Prxl2a (Peroxiredoxin-like 2A) in Rattus norvegicus

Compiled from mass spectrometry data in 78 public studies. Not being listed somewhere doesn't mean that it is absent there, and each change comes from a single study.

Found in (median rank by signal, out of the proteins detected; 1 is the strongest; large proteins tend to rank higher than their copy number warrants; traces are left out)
cerebellar white matter; rank 380 of 4900 (1 study)
cerebellum molecular layer; rank 400 of 5100 (1 study)
testis; rank 310 of 3000 (4 studies, 150 to 770)
R28 cells; rank 470 of 4200 (1 study)
neurointermediate lobe of pituitary; rank 950 of 7400 (2 studies, 800 to 1100)
spinal cord; rank 880 of 5500 (4 studies, 600 to 1700)
cultured neuronal cells; rank 960 of 6300 (1 study)
hippocampus; rank 870 of 4400 (9 studies, middle half 750 to 1100)
lung; rank 1100 of 5100 (3 studies, 1000 to 2200)
brain; rank 830 of 3100 (8 studies, middle half 670 to 1100)
spinal dorsal horn; rank 630 of 1700 (1 study)
blood; rank 610 of 1400 (1 study)
RCS cells; rank 1000 of 3400 (1 study)
medial prefrontal cortex; rank 1200 of 4500 (1 study)
cochlea; rank 790 of 2000 (1 study)
prostate; rank 1100 of 3900 (1 study)
nucleus accumbens; rank 1400 of 5900 (2 studies, 1200 to 1500)
glomerulus; rank 1400 of 6200 (1 study)
frontal cortex; rank 1400 of 5800 (2 studies, 1300 to 1400)
kidney tubules; rank 1400 of 5900 (1 study)
liver; rank 1100 of 3300 (13 studies, middle half 870 to 1200)
INS-1 cells; rank 1300 of 5000 (1 study)
primary hepatocytes; rank 900 of 2200 (1 study)
cortical neurons; rank 1400 of 4700 (1 study)
neocortex; rank 1200 of 3300 (1 study)
INS-1 832/13 cells; rank 1300 of 3200 (1 study)
medial amygdala; rank 1600 of 4500 (1 study)
lateral septum; rank 1500 of 3800 (1 study)
atrial cardiomyocytes; rank 1800 of 4400 (1 study)
colon; rank 1200 of 1800 (1 study)
INS-1E cells; rank 2800 of 10000 (1 study)
spleen; rank 1500 of 2600 (1 study)
bone marrow mesenchymal stromal cells; rank 2500 of 7300 (1 study)
trigeminal ganglion; rank 2000 of 4800 (1 study)
cardiac fibroblasts; rank 1600 of 2800 (1 study)
heart primordium; rank 2700 of 7200 (1 study)
kidney; rank 2400 of 5100 (5 studies, 1500 to 3600)
ovary; rank 1700 of 2400 (1 study)
submandibular gland; rank 2400 of 4700 (1 study)
heart; rank 2500 of 4400 (7 studies, 1100 to 3600)
PC12 cells; rank 2300 of 3600 (1 study)
cardiomyocytes; rank 2500 of 4200 (2 studies, 2100 to 3000)
heart left ventricle; rank 2600 of 3900 (1 study)
primitive heart tube; rank 3700 of 7100 (1 study)

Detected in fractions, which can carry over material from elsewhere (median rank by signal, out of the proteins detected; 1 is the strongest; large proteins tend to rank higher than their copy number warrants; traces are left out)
liver, microsomes; rank 410 of 5400 (1 study)
brain, synaptic vesicles; rank 370 of 3200 (1 study)
frontal cortex, synaptosomes; rank 930 of 6700 (1 study)
hippocampus, synaptosomes; rank 560 of 2100 (1 study)
L6 myoblasts, membranes; rank 960 of 6200 (1 study)
hippocampus, synaptoneurosomes; rank 760 of 3800 (1 study)
striatum, membranes; rank 650 of 2400 (1 study)
INS-1E cells, membranes; rank 2100 of 9300 (1 study)

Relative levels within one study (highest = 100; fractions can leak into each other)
testis 100, brain 33, liver 23, lung 16, down to heart 1
testis 100, lung 23, skeletal muscle 16, kidney 10
fractions of INS-1E cells: membranes 100, whole 63, nucleus 24

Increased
angiotumoroids of primary rat breast tumor cells co-cultured with adipose-derived microvascular fragments in low-attachment culture vs spheroids of primary rat breast tumor cells grown in low-attachment culture; angiotumoroid (tumor cells plus microvascular fragments) vs tumor cell spheroid: 1.7-fold (n=4)
membrane-enriched fraction of rat L6 myoblast cell line differentiated into myotubes; 7-day myotubes vs undifferentiated myoblasts: 1.3-fold (n=3)

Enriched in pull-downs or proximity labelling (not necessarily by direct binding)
streptavidin pull-downs of pacSph-labelled sphingolipid-protein complexes from Sgpl1-knockout rat Ins1E cells; UV crosslinking vs no UV, after pacSph labelling: 3.9-fold (n=4, technical repeats)

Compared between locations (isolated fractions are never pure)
Rattus norvegicus brain; synaptic vesicle fraction vs synaptosome fraction: 2-fold lower (n=3)
Rattus norvegicus INS-1E cells; nucleus vs total lysate: 2.8-fold lower (n=3)
Rattus norvegicus; kidney vs lung: 2.6-fold lower (n=8, technical repeats)
Rattus norvegicus; kidney vs liver: 2.8-fold lower (n=3)
Rattus norvegicus; lung vs kidney: 2-fold higher (n=4)
Rattus norvegicus; testis vs liver, both fresh frozen: 4-fold higher (n=4)
Rattus norvegicus; testis vs kidney: 9.2-fold higher (n=4)
Rattus norvegicus; testis vs liver: 5-fold higher (n=3)